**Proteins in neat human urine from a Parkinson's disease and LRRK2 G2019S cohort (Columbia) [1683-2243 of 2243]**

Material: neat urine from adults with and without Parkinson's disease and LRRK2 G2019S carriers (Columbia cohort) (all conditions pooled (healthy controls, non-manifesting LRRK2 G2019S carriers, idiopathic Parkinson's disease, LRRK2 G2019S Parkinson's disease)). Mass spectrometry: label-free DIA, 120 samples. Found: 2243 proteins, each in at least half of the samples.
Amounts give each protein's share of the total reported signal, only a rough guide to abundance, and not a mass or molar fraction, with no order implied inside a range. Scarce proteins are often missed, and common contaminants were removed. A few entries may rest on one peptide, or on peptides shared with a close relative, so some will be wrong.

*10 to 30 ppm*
Gene	Description
ALPI	Intestinal-type alkaline phosphatase
ARPC1B	Actin-related protein 2/3 complex subunit 1B
CEACAM19	Cell adhesion molecule CEACAM19
COL11A1	Collagen alpha-1(XI) chain
COX16	Cytochrome c oxidase assembly protein COX16 homolog, mitochondrial
CPXM2	Inactive carboxypeptidase-like protein X2
CYB5A	Cytochrome b5
EFHD1	EF-hand domain-containing protein D1
EPS8L1	Epidermal growth factor receptor kinase substrate 8-like protein 1
FSTL3	Follistatin-related protein 3
GBE1	1,4-alpha-glucan-branching enzyme
HLA-A	HLA class I histocompatibility antigen, A alpha chain
HNRNPA2B1	Heterogeneous nuclear ribonucleoproteins A2/B1
HPCAL1	Hippocalcin-like protein 1
IL17RA	Interleukin-17 receptor A
ITIH5	Inter-alpha-trypsin inhibitor heavy chain H5
KLK6	Kallikrein-6
LAG3	Lymphocyte activation gene 3 protein
LRP11	Low-density lipoprotein receptor-related protein 11
LY75	Lymphocyte antigen 75
MAN1B1	Endoplasmic reticulum mannosyl-oligosaccharide 1,2-alpha-mannosidase
MAT2A	S-adenosylmethionine synthase isoform type-2
OLA1	Obg-like ATPase 1
OMG	Oligodendrocyte-myelin glycoprotein
PACSIN3	Protein kinase C and casein kinase substrate in neurons protein 3
PEAR1	Platelet endothelial aggregation receptor 1
PSMA2	Proteasome subunit alpha type-2
RAP1GAP	Rap1 GTPase-activating protein 1
RNF13	E3 ubiquitin-protein ligase RNF13
RNF150	RING finger protein 150
RPS6	Small ribosomal subunit protein eS6
SAA4	Serum amyloid A-4 protein
SLC13A3	Na(+)/dicarboxylate cotransporter 3
SLC47A1	Multidrug and toxin extrusion protein 1
STIP1	Stress-induced-phosphoprotein 1
TCTN3	Tectonic-3
TPT1	Translationally-controlled tumor protein

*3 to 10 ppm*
Gene	Protein
AARS1	Alanine--tRNA ligase, cytoplasmic
ABHD14A	Protein ABHD14A
ACAT1	Acetyl-CoA acetyltransferase, mitochondrial
ACAT2	Acetyl-CoA acetyltransferase, cytosolic
ACLY	ATP-citrate synthase
ACO2	Aconitate hydratase, mitochondrial
ACOT2/ACOT1	Acyl-coenzyme A thioesterase 2, mitochondrial
ACSM2B	Acyl-coenzyme A synthetase ACSM2B, mitochondrial
ACTN1	Alpha-actinin-1
ADAM10	Disintegrin and metalloproteinase domain-containing protein 10
ADAM22	Disintegrin and metalloproteinase domain-containing protein 22
ADAMTS1	A disintegrin and metalloproteinase with thrombospondin motifs 1
ADAMTSL3	ADAMTS-like protein 3
ADGRB3	Adhesion G protein-coupled receptor B3
ADGRL3	Adhesion G protein-coupled receptor L3
ADH1C	Alcohol dehydrogenase 1C
ADH6	Alcohol dehydrogenase 6
ADK	Adenosine kinase
AGER	Advanced glycosylation end product-specific receptor
AGRP	Agouti-related protein
AIFM1	Apoptosis-inducing factor 1, mitochondrial
AK2	Adenylate kinase 2, mitochondrial
AKAP12	A-kinase anchor protein 12
AKR7A2	Aflatoxin B1 aldehyde reductase member 2
ALDH2	Aldehyde dehydrogenase, mitochondrial
ANGPTL3	Angiopoietin-related protein 3
ANO6	Anoctamin-6
ANP32A	Acidic leucine-rich nuclear phosphoprotein 32 family member A
ANXA10	Annexin A10
AP1B1	AP-1 complex subunit beta-1
AP2B1	AP-2 complex subunit beta
APEX1	DNA repair nuclease/redox regulator APEX1
APOB	Apolipoprotein B-100
APOL1	Apolipoprotein L1
ARHGAP1	Rho GTPase-activating protein 1
ARHGAP18	Rho GTPase-activating protein 18
ARPC5	Actin-related protein 2/3 complex subunit 5
ARPC5L	Actin-related protein 2/3 complex subunit 5-like protein
ARRDC1	Arrestin domain-containing protein 1
ART4	Ecto-ADP-ribosyltransferase 4
ASL	Argininosuccinate lyase
ASPA	Aspartoacylase
ASRGL1	Isoaspartyl peptidase/L-asparaginase
ATF6	Cyclic AMP-dependent transcription factor ATF-6 alpha
ATIC	Bifunctional purine biosynthesis protein ATIC
ATP12A	Potassium-transporting ATPase alpha chain 2
ATP5F1A	ATP synthase F(1) complex subunit alpha, mitochondrial
ATP6V1D	V-type proton ATPase subunit D
B3GNT3	N-acetyllactosaminide beta-1,3-N-acetylglucosaminyltransferase 3
B3GNT9	UDP-GlcNAc:betaGal beta-1,3-N-acetylglucosaminyltransferase 9
BAIAP2L1	BAR/IMD domain-containing adapter protein 2-like 1
BCAS1	Breast carcinoma-amplified sequence 1
BCHE	Cholinesterase
BLMH	Bleomycin hydrolase
BOLA2	BolA-like protein 2
BPGM	Bisphosphoglycerate mutase
BPIFB1	BPI fold-containing family B member 1
BPIFB2	BPI fold-containing family B member 2
BPNT1	3'(2'),5'-bisphosphate nucleotidase 1
BTN2A2	Butyrophilin subfamily 2 member A2
C1QC	Complement C1q subcomponent subunit C
C4BPA	C4b-binding protein alpha chain
C8B	Complement component C8 beta chain
CAND1	Cullin-associated NEDD8-dissociated protein 1
CAPN5	Calpain-5
CARD18	Caspase recruitment domain-containing protein 18
CARHSP1	Calcium-regulated heat-stable protein 1
CARMIL1	F-actin-uncapping protein LRRC16A
CAST	Calpastatin
CC2D1A	Coiled-coil and C2 domain-containing protein 1A
CCT2	T-complex protein 1 subunit beta
CCT5	T-complex protein 1 subunit epsilon
CCT7	T-complex protein 1 subunit eta
CD109	CD109 antigen
CD63	CD63 antigen
CD82	CD82 antigen
CDA	Cytidine deaminase
CDH20	Cadherin-20
CDH22	Cadherin-22
CDHR1	Cadherin-related family member 1
CFHR4	Complement factor H-related protein 4
CFHR5	Complement factor H-related protein 5
CFP	Properdin
CHMP3	Charged multivesicular body protein 3
CHMP4A	Charged multivesicular body protein 4a
CHMP4C	Charged multivesicular body protein 4c
CHMP6	Charged multivesicular body protein 6
CHP1	Calcineurin B homologous protein 1
CLCA4	Calcium-activated chloride channel regulator 4
CLEC9A	C-type lectin domain family 9 member A
CLTB	Clathrin light chain B
CLTC	Clathrin heavy chain 1
CLUL1	Clusterin-like protein 1
CNN3	Calponin-3
CNTN2	Contactin-2
COL2A1	Collagen alpha-1(II) chain
COLEC10	Collectin-10
CORO1B	Coronin-1B
COX4I1	Cytochrome c oxidase subunit 4 isoform 1, mitochondrial
COX5B	Cytochrome c oxidase subunit 5B, mitochondrial
COX6B1	Cytochrome c oxidase subunit 6B1
CPA4	Carboxypeptidase A4
CPB1	Carboxypeptidase B
CPN1	Carboxypeptidase N catalytic chain
CPNE8	Copine-8
CPPED1	Serine/threonine-protein phosphatase CPPED1
CRIPTO	Protein Cripto
CRKL	Crk-like protein
CRP	C-reactive protein
CRYAA	Alpha-crystallin A chain
CRYBG1	Beta/gamma crystallin domain-containing protein 1
CSRP1	Cysteine and glycine-rich protein 1
CST5	Cystatin-D
CTSV	Cathepsin L2
CYB5R3	NADH-cytochrome b5 reductase 3
CYFIP1	Cytoplasmic FMR1-interacting protein 1
CYP4A11	Cytochrome P450 4A11
CYRIB	CYFIP-related Rac1 interactor B
DAB2	Disabled homolog 2
DAP	Death-associated protein 1
DCDC2	Doublecortin domain-containing protein 2
DDB1	DNA damage-binding protein 1
DECR1	2,4-dienoyl-CoA reductase [(3E)-enoyl-CoA-producing], mitochondrial
DEFA6	Defensin-6
DGCR2	Integral membrane protein DGCR2/IDD
DKK3	Dickkopf-related protein 3
DLD	Dihydrolipoyl dehydrogenase, mitochondrial
DNAJA2	DnaJ homolog subfamily A member 2
DNAJC3	DnaJ homolog subfamily C member 3
DNER	Delta and Notch-like epidermal growth factor-related receptor
DPP3	Dipeptidyl peptidase 3
DPYSL2	Dihydropyrimidinase-related protein 2
DSG3	Desmoglein-3
DYNC1H1	Cytoplasmic dynein 1 heavy chain 1
DYNC1I2	Cytoplasmic dynein 1 intermediate chain 2
ECHS1	Enoyl-CoA hydratase, mitochondrial
EDAR	Tumor necrosis factor receptor superfamily member EDAR
EEF1D	Elongation factor 1-delta
EEF1G	Elongation factor 1-gamma
EFHD2	EF-hand domain-containing protein D2
EIF3J	Eukaryotic translation initiation factor 3 subunit J
EML2	Echinoderm microtubule-associated protein-like 2
EML4	Echinoderm microtubule-associated protein-like 4
ENOPH1	Enolase-phosphatase E1
ENPP4	Bis(5'-adenosyl)-triphosphatase ENPP4
ERAP1	Endoplasmic reticulum aminopeptidase 1
ERBB4	Receptor tyrosine-protein kinase erbB-4
ERO1A	ERO1-like protein alpha
EVPL	Envoplakin
F10	Coagulation factor X
F13B	Coagulation factor XIII B chain
F7	Coagulation factor VII
FABP2	Fatty acid-binding protein, intestinal
FAM171A1	Protein FAM171A1
FAM234A	Protein FAM234A
FAM3A	Protein FAM3A
FAM3D	Protein FAM3D
FASN	Fatty acid synthase
FAT2	Protocadherin Fat 2
FCGRT	IgG receptor FcRn large subunit p51
FCMR	Immunoglobulin mu Fc receptor
FCRL1	Fc receptor-like protein 1
FETUB	Fetuin-B
FGL1	Fibrinogen-like protein 1
FKBP3	Peptidyl-prolyl cis-trans isomerase FKBP3
FLOT2	Flotillin-2
FLRT1	Leucine-rich repeat transmembrane protein FLRT1
FRK	Tyrosine-protein kinase FRK
FSHB	Follitropin subunit beta
FTH1	Ferritin heavy chain
G6PD	Glucose-6-phosphate 1-dehydrogenase
GALK1	Galactokinase
GALNT2	Polypeptide N-acetylgalactosaminyltransferase 2
GCNT2	N-acetyllactosaminide beta-1,6-N-acetylglucosaminyl-transferase
GDPD3	Lysophospholipase D GDPD3
GFPT1	Glutamine--fructose-6-phosphate aminotransferase [isomerizing] 1
GFRA3	GDNF family receptor alpha-3
GFUS	GDP-L-fucose synthase
GHR	Growth hormone receptor
GIPC1	PDZ domain-containing protein GIPC1
GIPC2	PDZ domain-containing protein GIPC2
GLIPR2	Golgi-associated plant pathogenesis-related protein 1
GLTP	Glycolipid transfer protein
GLUD1	Glutamate dehydrogenase 1, mitochondrial
GMFB	Glia maturation factor beta
GMFG	Glia maturation factor gamma
GMPR2	GMP reductase 2
GNA13	Guanine nucleotide-binding protein subunit alpha-13
GNG7	Guanine nucleotide-binding protein G(I)/G(S)/G(O) subunit gamma-7
GOLIM4	Golgi integral membrane protein 4
GORASP2	Golgi reassembly-stacking protein 2
GPA33	Cell surface A33 antigen
GPD1L	Glycerol-3-phosphate dehydrogenase 1-like protein
GPHN	Gephyrin
GPLD1	Phosphatidylinositol-glycan-specific phospholipase D
GRB2	Growth factor receptor-bound protein 2
HABP2	Factor VII-activating protease
HAL	Histidine ammonia-lyase
HARS1	Histidine--tRNA ligase, cytoplasmic
HDAC4	Histone deacetylase 4
HDAC6	Protein deacetylase HDAC6
HDGF	Hepatoma-derived growth factor
HDHD2	Haloacid dehalogenase-like hydrolase domain-containing protein 2
HK3	Hexokinase-3
HLA-DRA	HLA class II histocompatibility antigen, DR alpha chain
HMGB1	High mobility group protein B1
HMGN1	Non-histone chromosomal protein HMG-14
HNRNPA1	Heterogeneous nuclear ribonucleoprotein A1
HNRNPD	Heterogeneous nuclear ribonucleoprotein D0
HNRNPK	Heterogeneous nuclear ribonucleoprotein K
HOPX	Homeodomain-only protein
HPRT1	Hypoxanthine-guanine phosphoribosyltransferase
HS6ST2	Heparan-sulfate 6-O-sulfotransferase 2
HSPA13	Heat shock 70 kDa protein 13
HSPA1L	Heat shock 70 kDa protein 1-like
HSPA4	Heat shock 70 kDa protein 4
HSPD1	60 kDa heat shock protein, mitochondrial
HYOU1	Hypoxia up-regulated protein 1
IDE	Insulin-degrading enzyme
IDS	Iduronate 2-sulfatase
IFI27	Interferon alpha-inducible protein 27, mitochondrial
IFT25	Intraflagellar transport protein 25 homolog
IGF1	Insulin-like growth factor 1
IGHV1-2	Immunoglobulin heavy variable 1-2
IGHV1-45	Immunoglobulin heavy variable 1-45
IGHV1-46	Immunoglobulin heavy variable 1-46
IGKV2D-30	Immunoglobulin kappa variable 2D-30
IGLV3-27	Immunoglobulin lambda variable 3-27
IGLV5-37	Immunoglobulin lambda variable 5-37
IL12RB2	Interleukin-12 receptor subunit beta-2
IL18	Interleukin-18
IL4R	Interleukin-4 receptor subunit alpha
IMPA2	Inositol monophosphatase 2
IQGAP2	Ras GTPase-activating-like protein IQGAP2
ISM2	Isthmin-2
ITGA3	Integrin alpha-3
ITGAM	Integrin alpha-M
ITGAV	Integrin alpha-V
ITGB2	Integrin beta-2
ITGB3	Integrin beta-3
ITIH3	Inter-alpha-trypsin inhibitor heavy chain H3
JAG1	Protein jagged-1
JUP	Junction plakoglobin
KCP	Kielin/chordin-like protein
KCTD12	BTB/POZ domain-containing protein KCTD12
KIAA1549	UPF0606 protein KIAA1549
KIF5B	Kinesin-1 heavy chain
KL	Klotho
KLK10	Kallikrein-10
KLK13	Kallikrein-13
KLKB1	Plasma kallikrein
KLRB1	Killer cell lectin-like receptor subfamily B member 1
KRT7	Keratin, type II cytoskeletal 7
LAMA3	Laminin subunit alpha-3
LAMTOR5	Ragulator complex protein LAMTOR5
LIN7C	Protein lin-7 homolog C
LMNB1	Lamin-B1
LPP	Lipoma-preferred partner
LRIG2/LRIG3/LRIG1	Leucine-rich repeats and immunoglobulin-like domains protein 2
LRP12	Low-density lipoprotein receptor-related protein 12
LRP3	Low-density lipoprotein receptor-related protein 3
LRRC47	Leucine-rich repeat-containing protein 47
LRRC57	Leucine-rich repeat-containing protein 57
LSM3	U6 snRNA-associated Sm-like protein LSm3
LY6G6F	Lymphocyte antigen 6 complex locus protein G6f
LYN	Tyrosine-protein kinase Lyn
MAN2A2	Alpha-mannosidase 2x
MAOB	Amine oxidase [flavin-containing] B
MAP4	Microtubule-associated protein 4
MAPT	Microtubule-associated protein tau
MARCKSL1	MARCKS-related protein
MBTPS1	Membrane-bound transcription factor site-1 protease
MDGA1	MAM domain-containing glycosylphosphatidylinositol anchor protein 1
MENT	Protein MENT
MEP1A	Meprin A subunit alpha
MFGE8	Lactadherin
MGST1	Microsomal glutathione S-transferase 1
MMP8	Neutrophil collagenase
MOG	Myelin-oligodendrocyte glycoprotein
MRGPRF	Mas-related G-protein coupled receptor member F
MT-CO2	Cytochrome c oxidase subunit 2
MT1F	Metallothionein-1F
MT1G	Metallothionein-1G
MUC13	Mucin-13
MUC4	Mucin-4
MXRA7	Matrix-remodeling-associated protein 7
MYO1B	Unconventional myosin-Ib
MYO1D	Unconventional myosin-Id
MYO6	Unconventional myosin-VI
NAAA	N-acylethanolamine-hydrolyzing acid amidase
NAGK	N-acetyl-D-glucosamine kinase
NAMPT	Nicotinamide phosphoribosyltransferase
NANS	N-acetylneuraminate-9-phosphate synthase
NAP1L4	Nucleosome assembly protein 1-like 4
NAXE	NAD(P)H-hydrate epimerase
NCSTN	Nicastrin
NEBL	Nebulette
NELL1	Protein kinase C-binding protein NELL1
NHERF2	Na(+)/H(+) exchange regulatory cofactor NHE-RF2
NOTCH1	Neurogenic locus notch homolog protein 1
NPC1L1	NPC1-like intracellular cholesterol transporter 1
NPM1	Nucleophosmin
NPR1	Atrial natriuretic peptide receptor 1
NPTXR	Neuronal pentraxin receptor
NRCAM	Neuronal cell adhesion molecule
NRP2	Neuropilin-2
NTRK1	High affinity nerve growth factor receptor
NTRK2	BDNF/NT-3 growth factors receptor
NUDT4	Diphosphoinositol polyphosphate phosphohydrolase 2
NUDT5	ADP-sugar pyrophosphatase
OLFM1	Noelin
OSBP	Oxysterol-binding protein 1
P2RX4	P2X purinoceptor 4
PA2G4	Proliferation-associated protein 2G4
PABPC1	Polyadenylate-binding protein 1
PADI4	Protein-arginine deiminase type-4
PAFAH1B1	Platelet-activating factor acetylhydrolase IB subunit beta
PAFAH1B2	Platelet-activating factor acetylhydrolase IB subunit alpha2
PAFAH1B3	Platelet-activating factor acetylhydrolase IB subunit alpha1
PALS1	Protein PALS1
PATJ	InaD-like protein
PCDH17	Protocadherin-17
PCDH19	Protocadherin-19
PCDH7	Protocadherin-7
PCDH9	Protocadherin-9
PCDHA10	Protocadherin alpha-10
PCDHB5	Protocadherin beta-5
PCK2	Phosphoenolpyruvate carboxykinase [GTP], mitochondrial
PCYT2	Ethanolamine-phosphate cytidylyltransferase
PDIA4	Protein disulfide-isomerase A4
PDIA5	Protein disulfide-isomerase A5
PDLIM1	PDZ and LIM domain protein 1
PDLIM5	PDZ and LIM domain protein 5
PEA15	Astrocytic phosphoprotein PEA-15
PGM3	Phosphoacetylglucosamine mutase
PILRA	Paired immunoglobulin-like type 2 receptor alpha
PKP1	Plakophilin-1
PLBD1	Phospholipase B-like 1
PLEKHG3	Pleckstrin homology domain-containing family G member 3
PLIN3	Perilipin-3
PLP2	Proteolipid protein 2
PLS1	Plastin-1
PLXNB1	Plexin-B1
PNPO	Pyridoxine-5'-phosphate oxidase
POMGNT1	Protein O-linked-mannose beta-1,2-N-acetylglucosaminyltransferase 1
PON1	Serum paraoxonase/arylesterase 1
POR	NADPH--cytochrome P450 reductase
PPA1	Inorganic pyrophosphatase
PPL	Periplakin
PPP1CB	Serine/threonine-protein phosphatase PP1-beta catalytic subunit
PPP1R7	Protein phosphatase 1 regulatory subunit 7
PPP2CB/PPP2CA	Serine/threonine-protein phosphatase 2A catalytic subunit beta isoform
PPP2R1A	Serine/threonine-protein phosphatase 2A 65 kDa regulatory subunit A alpha isoform
PRKAG1	5'-AMP-activated protein kinase subunit gamma-1
PRKAR2A	cAMP-dependent protein kinase type II-alpha regulatory subunit
PROC	Vitamin K-dependent protein C
PROS1	Vitamin K-dependent protein S
PRSS23	Serine protease 23
PSMA4	Proteasome subunit alpha type-4
PSMB5	Proteasome subunit beta type-5
PSMB8	Proteasome subunit beta type-8
PSMC2	26S proteasome regulatory subunit 7
PSMC5	26S proteasome regulatory subunit 8
PSMD2	26S proteasome non-ATPase regulatory subunit 2
PSMD9	26S proteasome non-ATPase regulatory subunit 9
PSPH	Phosphoserine phosphatase
PTGER3	Prostaglandin E2 receptor EP3 subtype
PTGES3	Prostaglandin E synthase 3
PTPA	Serine/threonine-protein phosphatase 2A activator
PTPN13	Tyrosine-protein phosphatase non-receptor type 13
PTPRB	Receptor-type tyrosine-protein phosphatase beta
PTPRO	Receptor-type tyrosine-protein phosphatase O
PTPRZ1	Receptor-type tyrosine-protein phosphatase zeta
PYGL	Glycogen phosphorylase, liver form
RAB1B	Ras-related protein Rab-1B
RAB27A	Ras-related protein Rab-27A
RAB35	Ras-related protein Rab-35
RAB3B	Ras-related protein Rab-3B
RAB3D	Ras-related protein Rab-3D
RAB6D/RAB6C	Ras-related protein Rab-6D
RACK1	Small ribosomal subunit protein RACK1
RBKS	Ribokinase
RFC4	Replication factor C subunit 4
RGMA	Repulsive guidance molecule A
RHCG	Ammonium transporter Rh type C
RHOF	Rho-related GTP-binding protein RhoF
RHOG	Rho-related GTP-binding protein RhoG
RNASE4	Ribonuclease 4
RNF180	E3 ubiquitin-protein ligase RNF180
RP2	Protein XRP2
RPL12	Large ribosomal subunit protein uL11
RPL13	Large ribosomal subunit protein eL13
RPL29	Large ribosomal subunit protein eL29
RPL4	Large ribosomal subunit protein uL4
RPL7A	Large ribosomal subunit protein eL8
RPLP0	Large ribosomal subunit protein uL10
RPN1	Dolichyl-diphosphooligosaccharide--protein glycosyltransferase subunit 1
RPS12	Small ribosomal subunit protein eS12
RPS14	Small ribosomal subunit protein uS11
RPS19	Small ribosomal subunit protein eS19
RPS2	Small ribosomal subunit protein uS5
RPS28	Small ribosomal subunit protein eS28
RPS4X	Small ribosomal subunit protein eS4, X isoform
RPS8	Small ribosomal subunit protein eS8
RPSA	Small ribosomal subunit protein uS2
RRAS2	Ras-related protein R-Ras2
RSPO3	R-spondin-3
S100A14	Protein S100-A14
S1PR1	Sphingosine 1-phosphate receptor 1
SAMM50	Sorting and assembly machinery component 50 homolog
SARG	Specifically androgen-regulated gene protein
SARS1	Serine--tRNA ligase, cytoplasmic
SCARA5	Scavenger receptor class A member 5
SCEL	Sciellin
SCRN1	Secernin-1
SDCBP2	Syntenin-2
SELENOF	Selenoprotein F
SEMA4A	Semaphorin-4A
SEMG1	Semenogelin-1
SEMG2	Semenogelin-2
SERBP1	SERPINE1 mRNA-binding protein 1
SERPINA12	Serpin A12
SERPINB13	Serpin B13
SERPINB2	Plasminogen activator inhibitor 2
SERPINB5	Serpin B5
SERPINB7	Serpin B7
SET	Protein SET
SF3B2	Splicing factor 3B subunit 2
SFPQ	Splicing factor, proline- and glutamine-rich
SHPK	Sedoheptulokinase
SIGLEC14	Sialic acid-binding Ig-like lectin 14
SLAMF8	SLAM family member 8
SLC15A2	Solute carrier family 15 member 2
SLC17A5	Sialin
SLC22A5	Organic cation/carnitine transporter 2
SLC22A8	Organic anion transporter 3
SLC25A5	ADP/ATP translocase 2
SLC2A2	Solute carrier family 2, facilitated glucose transporter member 2
SLC35F6	Solute carrier family 35 member F6
SLC39A14	Metal cation symporter ZIP14
SLC4A4	Electrogenic sodium bicarbonate cotransporter 1
SLC5A10	Sodium/mannose cotransporter SLC5A10
SLCO5A1	Solute carrier organic anion transporter family member 5A1
SLITRK4	SLIT and NTRK-like protein 4
SLITRK5	SLIT and NTRK-like protein 5
SLK	STE20-like serine/threonine-protein kinase
SMARCA5	SWI/SNF-related matrix-associated actin-dependent regulator of chromatin subfamily A member 5
SNAP23	Synaptosomal-associated protein 23
SNCG	Gamma-synuclein
SNX3	Sorting nexin-3
SOD2	Superoxide dismutase [Mn], mitochondrial
SOST	Sclerostin
SPINK7	Serine protease inhibitor Kazal-type 7
SPTAN1	Spectrin alpha chain, non-erythrocytic 1
SRGN	Serglycin
STRADB	STE20-related kinase adapter protein beta
SUB1	Activated RNA polymerase II transcriptional coactivator p15
SULT1C2	Sulfotransferase 1C2
SUMF1	Formylglycine-generating enzyme
TAC1	Protachykinin-1
TAX1BP1	Tax1-binding protein 1
TBC1D10A	TBC1 domain family member 10A
TCN1	Transcobalamin-1
TCP1	T-complex protein 1 subunit alpha
TEX101	Testis-expressed protein 101
TFF1	Trefoil factor 1
TGFBR3	Transforming growth factor beta receptor type 3
TGM2	Protein-glutamine gamma-glutamyltransferase 2
THSD7A	Thrombospondin type-1 domain-containing protein 7A
TJP1	Tight junction protein 1
TJP2	Tight junction protein 2
TLR2	Toll-like receptor 2
TMED4	Transmembrane emp24 domain-containing protein 4
TMEM132A	Transmembrane protein 132A
TMPRSS11D	Transmembrane protease serine 11D
TMPRSS11E	Transmembrane protease serine 11E
TNFRSF8	Tumor necrosis factor receptor superfamily member 8
TOM1	Target of Myb1 membrane trafficking protein
TP53I3	Quinone oxidoreductase PIG3
TPD52	Tumor protein D52
TPM1	Tropomyosin alpha-1 chain
TPSB2/TPSAB1	Tryptase beta-2
TREH	Trehalase
TREM2	Triggering receptor expressed on myeloid cells 2
TRIM47	E3 ubiquitin-protein ligase TRIM47
TRIP10	Cdc42-interacting protein 4
TSTD1	Thiosulfate:glutathione sulfurtransferase
TTC38	Tetratricopeptide repeat protein 38
TTYH3	Protein tweety homolog 3
TUBA4A	Tubulin alpha-4A chain
TWF1	Twinfilin-1
TXN2	Thioredoxin, mitochondrial
TXNRD1	Thioredoxin reductase 1, cytoplasmic
TYMP	Thymidine phosphorylase
UBE2D3/UBE2D2	Ubiquitin-conjugating enzyme E2 D3
UBE2L3	Ubiquitin-conjugating enzyme E2 L3
UFD1	Ubiquitin recognition factor in ER-associated degradation protein 1
UGDH	UDP-glucose 6-dehydrogenase
ULBP3	UL16-binding protein 3
ULK3	Serine/threonine-protein kinase ULK3
UPB1	Beta-ureidopropionase
USP14	Ubiquitin carboxyl-terminal hydrolase 14
USP5	Ubiquitin carboxyl-terminal hydrolase 5
VAMP2	Vesicle-associated membrane protein 2
VAMP8	Vesicle-associated membrane protein 8
VAPA	Vesicle-associated membrane protein-associated protein A
VASP	Vasodilator-stimulated phosphoprotein
VDAC3	Non-selective voltage-gated ion channel VDAC3
VNN3	Vascular non-inflammatory molecule 3
VPS25	Vacuolar protein-sorting-associated protein 25
VPS29	Vacuolar protein sorting-associated protein 29
VPS35	Vacuolar protein sorting-associated protein 35
VPS37B	Vacuolar protein sorting-associated protein 37B
VSTM1	V-set and transmembrane domain-containing protein 1
VWA7	von Willebrand factor A domain-containing protein 7
WARS1	Tryptophan--tRNA ligase, cytoplasmic
WIPF2	WAS/WASL-interacting protein family member 2
XPNPEP1	Xaa-Pro aminopeptidase 1
YBX1	Y-box-binding protein 1
YBX3	Y-box-binding protein 3
ZBTB8OS	Protein archease
ZNF185	Zinc finger protein 185
ZP3	Zona pellucida sperm-binding protein 3
ZYX	Zyxin